# Mus musculus Sox1 (Transcription factor SOX-1)

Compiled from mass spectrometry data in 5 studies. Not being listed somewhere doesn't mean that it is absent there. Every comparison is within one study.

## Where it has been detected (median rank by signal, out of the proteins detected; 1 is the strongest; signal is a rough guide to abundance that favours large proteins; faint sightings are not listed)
- lung tumor [rank 2300 of 4400 (1 study)]
- embryonic cerebral cortex [rank 3800 of 6200 (2 studies, 3500 to 4100)]
- striatum [rank 6000 of 8800 (1 study)]
- primary neurons [rank 6400 of 9200 (1 study)]